== GUF1 – GTP binding elongation factor GUF1 in Sus scrofa ==

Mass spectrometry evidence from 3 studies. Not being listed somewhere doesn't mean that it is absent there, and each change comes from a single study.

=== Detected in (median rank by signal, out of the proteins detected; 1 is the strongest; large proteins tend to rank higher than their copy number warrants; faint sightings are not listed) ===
* pancreas	#3500 of 6900 (1 study)
* anterior pituitary cells	#3800 of 6400 (1 study)
* right atrium	#3500 of 5200 (1 study)